ACSF2, Acyl-CoA synthetase family member 2, Canis lupus

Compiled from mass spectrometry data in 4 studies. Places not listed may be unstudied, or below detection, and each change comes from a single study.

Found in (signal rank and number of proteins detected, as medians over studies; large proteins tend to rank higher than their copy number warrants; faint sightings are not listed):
endothelial colony-forming cells | no. 1900 of 7200 (1 study)
MDCK cells (Canis lupus familiaris with Influenza A virus) | no. 830 of 1300 (1 study)
SI-6 cells (Canis lupus familiaris with Influenza A virus) | no. 870 of 1300 (1 study)
mammary tumor | no. 1400 of 2000 (1 study)

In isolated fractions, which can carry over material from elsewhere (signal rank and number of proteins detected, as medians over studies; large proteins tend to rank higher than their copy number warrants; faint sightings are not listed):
distal colon, mucus | no. 370 of 3600 (1 study)
ileum, mucus | no. 370 of 3100 (1 study)
cecum, mucus | no. 350 of 2700 (1 study)
proximal colon, mucus | no. 390 of 3200 (1 study)
duodenum, mucus | no. 410 of 3300 (1 study)
jejunum, mucus | no. 480 of 3500 (1 study)